**PA 16:0_18:2**

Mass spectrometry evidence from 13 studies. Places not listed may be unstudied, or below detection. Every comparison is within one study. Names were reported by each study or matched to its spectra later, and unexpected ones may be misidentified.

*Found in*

* liver (Mus musculus); 6 studies
* whole body (Haemonchus contortus); 1 study
* tongue (Homo sapiens); 1 study
* blood (Homo sapiens); 1 study
* small intestine (Mus musculus); 1 study
* lung airways (Mus musculus); 1 study
* adipose tissue (Mus musculus); 1 study
* liver tumor (Mus musculus); 1 study
* cerebrum (Mus musculus); 1 study
* spinal cord (Mus musculus); 1 study
* bone marrow-derived macrophages (Mus musculus); 1 study

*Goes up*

* LPS plus IFNγ vs untreated [bone marrow-derived macrophages from mice]: 4.8-fold (n=4)
* Fads2 knockout vs wild type [liver of 8-10 week old male C57BL/6J mice]: 1.8-fold (n=3)

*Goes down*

* sulfatide deficiency vs control [cerebrum of adult CST fl/fl mice]: 1.7-fold (n=6)